Title: HSPB6 (Heat shock protein family B (small) member 6) in Equus caballus

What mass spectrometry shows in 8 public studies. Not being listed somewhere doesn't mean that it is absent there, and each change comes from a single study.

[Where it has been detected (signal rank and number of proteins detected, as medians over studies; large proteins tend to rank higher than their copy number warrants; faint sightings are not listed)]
• left atrium: #100 of 3100 (3 studies, 62 to 220)
• right atrium: #170 of 3900 (2 studies, 88 to 260)
• left ventricle: #180 of 3600 (2 studies, 74 to 280)
• right ventricle: #250 of 4600 (1 study)
• synovial fluid: #170 of 670 (1 study)
• endometrium: #430 of 2000 (1 study)
• superficial digital flexor tendon: #760 of 4600 (1 study)
• deep digital flexor tendon: #710 of 3900 (1 study)
• common digital extensor tendon: #740 of 3800 (1 study)
• myofibroblasts: #800 of 3200 (1 study)
• articular cartilage: #1400 of 3000 (1 study)